LOC100283762 TRASH domain-containing protein in Zea mays

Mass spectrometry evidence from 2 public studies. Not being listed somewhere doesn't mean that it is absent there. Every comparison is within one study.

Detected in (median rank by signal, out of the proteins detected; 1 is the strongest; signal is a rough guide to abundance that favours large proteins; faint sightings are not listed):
leaf; #360 of 1500 (1 study)
root; #400 of 1000 (2 studies, 200 to 590)

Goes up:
PEG osmotic stress vs control in sensitive line [leaves of popcorn maize seedlings of the osmotic-sensitive inbred line 1877-3]: 1.9× (n=3)